PRKAA1, Acetyl-CoA carboxylase kinase, Gallus gallus [Q2PUH1]

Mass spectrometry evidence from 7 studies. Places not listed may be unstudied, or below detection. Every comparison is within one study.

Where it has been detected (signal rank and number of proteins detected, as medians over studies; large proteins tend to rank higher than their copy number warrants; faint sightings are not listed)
* brain  #2300 of 6300 (1 study)
* midbrain  #2400 of 5800 (1 study)
* liver  #2600 of 5300 (1 study)
* chondrogenic micromass culture  #2900 of 5900 (1 study)
* bursa of Fabricius (Gallus gallus with Reticuloendotheliosis virus)  #2900 of 5600 (1 study)
* DT40 cells  #3000 of 5100 (2 studies, 2800 to 3300)